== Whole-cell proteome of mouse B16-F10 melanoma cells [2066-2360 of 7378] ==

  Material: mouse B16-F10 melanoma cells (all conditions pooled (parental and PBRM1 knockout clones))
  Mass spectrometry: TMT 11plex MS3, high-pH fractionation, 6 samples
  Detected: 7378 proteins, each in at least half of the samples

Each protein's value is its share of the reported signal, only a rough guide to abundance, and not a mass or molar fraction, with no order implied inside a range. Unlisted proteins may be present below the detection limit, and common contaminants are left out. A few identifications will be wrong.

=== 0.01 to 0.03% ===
Abcf3 (ATP-binding cassette sub-family F member 3); Acaa1a (3-ketoacyl-CoA thiolase A, peroxisomal); Acad11 (Acyl-CoA dehydrogenase family member 11); Adgrl2 (Adhesion G protein-coupled receptor L2); Adpgk (ADP-dependent glucokinase); Akr7a2 (Aflatoxin B1 aldehyde reductase member 2); Aldh1a3 (Retinaldehyde dehydrogenase 3); Aldh6a1 (Methylmalonate-semialdehyde/malonate-semialdehyde dehydrogenase [acylating], mitochondrial); Alg2 (Alpha-1,3/1,6-mannosyltransferase ALG2); Ankrd28 (Serine/threonine-protein phosphatase 6 regulatory ankyrin repeat subunit A); Arglu1 (Arginine and glutamate-rich protein 1).
Arl2 (ADP-ribosylation factor-like protein 2); Ash2l (Set1/Ash2 histone methyltransferase complex subunit ASH2); Atp6v1f (V-type proton ATPase subunit F); Aurka (Aurora kinase A); Aurkb (Aurora kinase B); Bcap29 (B-cell receptor-associated protein 29); Bub1b (Mitotic checkpoint serine/threonine-protein kinase BUB1 beta); Calcoco1 (Calcium-binding and coiled-coil domain-containing protein 1); Camsap1 (Calmodulin-regulated spectrin-associated protein 1); Camsap2 (Calmodulin-regulated spectrin-associated protein 2); Capza1 (F-actin-capping protein subunit alpha-1).
Carm1 (Histone-arginine methyltransferase CARM1); Casp3 (Caspase-3); Cc2d1a (Coiled-coil and C2 domain-containing protein 1A); Ccdc51 (Mitochondrial potassium channel); Cdk18 (Cyclin-dependent kinase 18); Cdk7 (Cyclin-dependent kinase 7); Chaf1a (Chromatin assembly factor 1 subunit A); Chuk (Inhibitor of nuclear factor kappa-B kinase subunit alpha); Ckap2 (Cytoskeleton-associated protein 2); Clcc1 (Chloride channel CLIC-like protein 1); Clip2 (CAP-Gly domain-containing linker protein 2).
Clpp (ATP-dependent Clp protease proteolytic subunit, mitochondrial); Cnbp (CCHC-type zinc finger nucleic acid binding protein); Cnot10 (CCR4-NOT transcription complex subunit 10); Coa7 (Cytochrome c oxidase assembly factor 7); Cog3 (Conserved oligomeric Golgi complex subunit 3); Cog6 (Conserved oligomeric Golgi complex subunit 6); Commd3 (COMM domain-containing protein 3); Commd9 (COMM domain-containing protein 9); Comt (Catechol O-methyltransferase); Cops6 (COP9 signalosome complex subunit 6); Cox4i1 (Cytochrome c oxidase subunit 4 isoform 1, mitochondrial).
Cpe (Carboxypeptidase E); Crat (Carnitine O-acetyltransferase); Cstb (Cystatin-B); Cstf2 (Cleavage stimulation factor subunit 2); Cwc15 (Spliceosome-associated protein CWC15 homolog); Cyb5r1 (NADH-cytochrome b5 reductase 1); D8Ertd738e (Leydig cell tumor 10 kDa protein homolog); Dapk3 (Death-associated protein kinase 3); Dars2 (Aspartate--tRNA ligase, mitochondrial); Dcaf7 (DDB1- and CUL4-associated factor 7); Dctn5 (Dynactin subunit 5).
Dennd4c (DENN domain-containing protein 4C); Dmxl1 (DmX-like protein 1); Dnajc11 (DnaJ homolog subfamily C member 11); Dnajc19 (Mitochondrial import inner membrane translocase subunit TIM14); Dock5 (Dedicator of cytokinesis protein 5); Ech1 (Delta(3,5)-Delta(2,4)-dienoyl-CoA isomerase, mitochondrial); Ehhadh (Peroxisomal bifunctional enzyme); Ehmt2 (Histone-lysine N-methyltransferase EHMT2); Eif4enif1 (Eukaryotic translation initiation factor 4E transporter); Elp3 (Elongator complex protein 3); Eml2 (Echinoderm microtubule-associated protein-like 2).
Epb41 (Protein 4.1); Epha3 (Ephrin type-A receptor 3); Exoc2 (Exocyst complex component 2); Exosc3 (Exosome complex component RRP40); Exosc5 (Exosome complex component RRP46); Exosc7 (Exosome complex exonuclease RRP42); Fam136a (Protein FAM136A); Fam50a (Protein FAM50A); Fam98a (Protein FAM98A); Far1 (Fatty acyl-CoA reductase 1); Fech (Ferrochelatase, mitochondrial).
Fkbp6 (Inactive peptidyl-prolyl cis-trans isomerase FKBP6); Gaa (Lysosomal alpha-glucosidase); Gabpa (GA-binding protein alpha chain); Gale (UDP-glucose 4-epimerase); Gfus (GDP-L-fucose synthase); Gga1 (ADP-ribosylation factor-binding protein GGA1); Ggcx (Vitamin K-dependent gamma-carboxylase); Gipc1 (PDZ domain-containing protein GIPC1); Gk (Glycerol kinase); Gmpr (GMP reductase 1); Gnai2 (Guanine nucleotide-binding protein G(i) subunit alpha-2).
Gnas (Guanine nucleotide-binding protein G(s) subunit alpha isoforms short); Gns (N-acetylglucosamine-6-sulfatase); Gpsm1 (G-protein-signaling modulator 1); Grhpr (Glyoxylate reductase/hydroxypyruvate reductase); Gsk3b (Glycogen synthase kinase-3 beta); Gstm2 (Glutathione S-transferase Mu 2); Gstp1 (Glutathione S-transferase P 1); Gstz1 (Maleylacetoacetate isomerase); Gtf2b (Transcription initiation factor IIB); Gtf2e1 (General transcription factor IIE subunit 1); Gtf2h4 (General transcription factor IIH subunit 4).
Gtf3c4 (General transcription factor 3C polypeptide 4); Gulp1 (PTB domain-containing engulfment adapter protein 1); Hacd3 (Very-long-chain (3R)-3-hydroxyacyl-CoA dehydratase 3); Heatr5b (HEAT repeat-containing protein 5B); Hebp2 (Heme-binding protein 2); Hnrnpdl (Heterogeneous nuclear ribonucleoprotein D-like); Hs1bp3 (HCLS1-binding protein 3); Hsd17b10 (3-hydroxyacyl-CoA dehydrogenase type-2); Htra2 (Serine protease HTRA2, mitochondrial); Idi1 (Isopentenyl-diphosphate Delta-isomerase 1); Ift172 (Intraflagellar transport protein 172 homolog).
Igbp1 (Immunoglobulin-binding protein 1); Ints6 (Integrator complex subunit 6); Ipo8 (Importin-8); Irf2bp2 (Interferon regulatory factor 2-binding protein 2); Ist1 (IST1 homolog); Itgav (Integrin alpha-V); Jak1 (Tyrosine-protein kinase JAK1); Kif1b (Kinesin-like protein KIF1B); Kif22 (Kinesin-like protein KIF22); Kif3a (Kinesin-like protein KIF3A); Kif3b (Kinesin-like protein KIF3B).
Kin (DNA/RNA-binding protein KIN17); Klc2 (Kinesin light chain 2); Knstrn (Small kinetochore-associated protein); Lamtor1 (Ragulator complex protein LAMTOR1); Lamtor5 (Ragulator complex protein LAMTOR5); Larp4b (La-related protein 4B); Lgals3 (Galectin-3); Lsm12 (Protein LSM12); Lsm14a (Protein LSM14 homolog A); Lsm2 (U6 snRNA-associated Sm-like protein LSm2); Lss (Lanosterol synthase).
Luc7l2 (Putative RNA-binding protein Luc7-like 2); Lztfl1 (Leucine zipper transcription factor-like protein 1); Magt1 (Dolichyl-diphosphooligosaccharide--protein glycosyltransferase subunit MAGT1); Man2a1 (Alpha-mannosidase 2); Map2 (Microtubule-associated protein 2); Map2k3 (Dual specificity mitogen-activated protein kinase kinase 3); Map7d1 (MAP7 domain-containing protein 1); Mapkapk2 (MAP kinase-activated protein kinase 2); Marcksl1 (MARCKS-related protein); Mark3 (MAP/microtubule affinity-regulating kinase 3); Med14 (Mediator of RNA polymerase II transcription subunit 14).
Med23 (Mediator of RNA polymerase II transcription subunit 23); Mettl16 (RNA N(6)-adenosine-methyltransferase METTL16); Mpp1 (55 kDa erythrocyte membrane protein); Mrpl1 (Large ribosomal subunit protein uL1m); Mrpl15 (Large ribosomal subunit protein uL15m); Mrps16 (Small ribosomal subunit protein bS16m); Mrps30 (Large ribosomal subunit protein mL65); Mtarc2 (Mitochondrial amidoxime reducing component 2); Mtch2 (Mitochondrial carrier homolog 2); Mtx1 (Metaxin-1); Myo10 (Unconventional myosin-X).
Myo1e (Unconventional myosin-Ie); Nbn (Nibrin); Ncapd3 (Condensin-2 complex subunit D3); Nck1 (SH2/SH3 adapter protein Nck1); Ndc1 (Nucleoporin NDC1); Ndufa2 (NADH dehydrogenase [ubiquinone] 1 alpha subcomplex subunit 2); Ndufa5 (NADH dehydrogenase [ubiquinone] 1 alpha subcomplex subunit 5); Ndufa7 (NADH dehydrogenase [ubiquinone] 1 alpha subcomplex subunit 7); Ndufb11 (NADH dehydrogenase [ubiquinone] 1 beta subcomplex subunit 11, mitochondrial); Ndufs7 (NADH dehydrogenase [ubiquinone] iron-sulfur protein 7, mitochondrial); Ndufv2 (NADH dehydrogenase [ubiquinone] flavoprotein 2, mitochondrial).
Nfkb2 (Nuclear factor NF-kappa-B p100 subunit); Nif3l1 (NIF3-like protein 1); Nol10 (Nucleolar protein 10); Nop16 (Nucleolar protein 16); Nrcam (Neuronal cell adhesion molecule); Nt5dc1 (5'-nucleotidase domain-containing protein 1); Nudcd3 (NudC domain-containing protein 3); Nudt9 (ADP-ribose pyrophosphatase, mitochondrial); Nup43 (Nucleoporin Nup43); Obsl1 (Obscurin-like protein 1); Ogfod1 (Prolyl 3-hydroxylase OGFOD1).
Orc1 (Origin recognition complex subunit 1); Parg (Poly(ADP-ribose) glycohydrolase); Pcid2 (PCI domain-containing protein 2); Pcnp (PEST proteolytic signal-containing nuclear protein); Pcyox1l (Prenylcysteine oxidase 1-like); Pde12 (2',5'-phosphodiesterase 12); Pdss2 (All trans-polyprenyl-diphosphate synthase PDSS2); Pelo (Protein pelota homolog); Pex19 (Peroxisomal biogenesis factor 19); Pgam5 (Serine/threonine-protein phosphatase PGAM5, mitochondrial); Plcb3 (1-phosphatidylinositol 4,5-bisphosphate phosphodiesterase beta-3).
Plxna1 (Plexin-A1); Pola2 (DNA polymerase alpha subunit B); Polr2c (DNA-directed RNA polymerase II subunit RPB3); Ppih (Peptidyl-prolyl cis-trans isomerase H); Ppp2ca (Serine/threonine-protein phosphatase 2A catalytic subunit alpha isoform); Ppp4c (Serine/threonine-protein phosphatase 4 catalytic subunit); Ppwd1 (Peptidylprolyl isomerase domain and WD repeat-containing protein 1); Prim2 (DNA primase large subunit); Prkaa1 (5'-AMP-activated protein kinase catalytic subunit alpha-1); Prkar2b (cAMP-dependent protein kinase type II-beta regulatory subunit); Prkcsh (Glucosidase 2 subunit beta).
Prkra (Interferon-inducible double-stranded RNA-dependent protein kinase activator A); Ptpn12 (Tyrosine-protein phosphatase non-receptor type 12); Pycr3 (Pyrroline-5-carboxylate reductase 3); Q3TQI7 (Splicing factor C9orf78 homolog); Q6PIU9 (Uncharacterized protein FLJ45252 homolog); Rbbp7 (Histone-binding protein RBBP7); Rbm19 (Probable RNA-binding protein 19); Rbm27 (RNA-binding protein 27); Rbm5 (RNA-binding protein 5); Renbp (N-acylglucosamine 2-epimerase); Reps1 (RalBP1-associated Eps domain-containing protein 1).
Riox2 (Ribosomal oxygenase 2); Rnf214 (RING finger protein 214); Rpl26 (Large ribosomal subunit protein uL24); Rpl7l1 (Large ribosomal subunit protein uL30-like 1); Rplp1 (Large ribosomal subunit protein P1); Rps28 (Small ribosomal subunit protein eS28); Rpusd2 (Pseudouridylate synthase RPUSD2); RtcA (RNA 3'-terminal phosphate cyclase); Rtn3 (Reticulon-3); Scarb1 (Scavenger receptor class B member 1); Scfd2 (Sec1 family domain-containing protein 2).
Septin10 (Septin-10); Sfswap (Splicing factor, suppressor of white-apricot homolog); Sfxn1 (Sideroflexin-1); Sfxn3 (Sideroflexin-3); Slc25a10 (Mitochondrial dicarboxylate carrier); Slc38a10 (Solute carrier family 38 member 10); Slmap (Sarcolemmal membrane-associated protein); Smad4 (Mothers against decapentaplegic homolog 4); Smarcal1 (SWI/SNF-related matrix-associated actin-dependent regulator of chromatin subfamily A-like protein 1); Smarce1 (SWI/SNF-related matrix-associated actin-dependent regulator of chromatin subfamily E member 1); Smc5 (Structural maintenance of chromosomes protein 5).
Smg6 (Telomerase-binding protein EST1A); Smndc1 (Survival of motor neuron-related-splicing factor 30); Snap29 (Synaptosomal-associated protein 29); Sntb2 (Beta-2-syntrophin); Snx18 (Sorting nexin-18); Snx3 (Sorting nexin-3); Spag5 (Sperm-associated antigen 5); Src (Proto-oncogene tyrosine-protein kinase Src); Srsf4 (Serine/arginine-rich splicing factor 4); Srsf6 (Serine/arginine-rich splicing factor 6); Ssr1 (Translocon-associated protein subunit alpha).
Stk38 (Serine/threonine-protein kinase 38); Stn1 (CST complex subunit STN1); Strbp (Spermatid perinuclear RNA-binding protein); Stxbp2 (Syntaxin-binding protein 2); Surf6 (Surfeit locus protein 6); Swi5 (DNA repair protein SWI5 homolog); Synpo (Synaptopodin); Synrg (Synergin gamma); Tbl1x (F-box-like/WD repeat-containing protein TBL1X); Tbl2 (Transducin beta-like protein 2); Tcf25 (Ribosome quality control complex subunit TCF25).
Tefm (Transcription elongation factor, mitochondrial); Tex30 (Testis-expressed protein 30); Tfam (Transcription factor A, mitochondrial); Thyn1 (Thymocyte nuclear protein 1); Timm9 (Mitochondrial import inner membrane translocase subunit Tim9); Tmed2 (Transmembrane emp24 domain-containing protein 2); Tmed9 (Transmembrane emp24 domain-containing protein 9); Tmem87a (Transmembrane protein 87A); Tmtc3 (Protein O-mannosyl-transferase TMTC3); Tmx2 (Thioredoxin-related transmembrane protein 2); Tomm34 (Mitochondrial import receptor subunit TOM34).
Top3b (DNA topoisomerase 3-beta-1); Trappc3 (Trafficking protein particle complex subunit 3); Trim33 (E3 ubiquitin-protein ligase TRIM33); Trip13 (Pachytene checkpoint protein 2 homolog); Trmt1 (tRNA (guanine(26)-N(2))-dimethyltransferase); Trps1 (Zinc finger transcription factor Trps1); Ttc27 (Tetratricopeptide repeat protein 27); Ttc3 (E3 ubiquitin-protein ligase TTC3); Txn2 (Thioredoxin, mitochondrial); Txnl1 (Thioredoxin-like protein 1); Ubash3b (Ubiquitin-associated and SH3 domain-containing protein B).
Ube2q1 (Ubiquitin-conjugating enzyme E2 Q1); Ubr7 (Putative E3 ubiquitin-protein ligase UBR7); Uchl3 (Ubiquitin carboxyl-terminal hydrolase isozyme L3); Usp8 (Ubiquitin carboxyl-terminal hydrolase 8); Utp3 (Something about silencing protein 10); Uvrag (UV radiation resistance-associated protein); Vps45 (Vacuolar protein sorting-associated protein 45); Vps50 (Syndetin); Vps52 (Vacuolar protein sorting-associated protein 52 homolog); Washc1 (WASH complex subunit 1); Wdfy1 (WD repeat and FYVE domain-containing protein 1).
Wdr33 (pre-mRNA 3' end processing protein WDR33); Wdr46 (WD repeat-containing protein 46); Wiz (Protein Wiz); Wtap (Pre-mRNA-splicing regulator WTAP); Xpo6 (Exportin-6); Zc2hc1a (Zinc finger C2HC domain-containing protein 1A); Zc3h14 (Zinc finger CCCH domain-containing protein 14); Znf598 (E3 ubiquitin-protein ligase ZNF598); Zyg11b (Protein zyg-11 homolog B).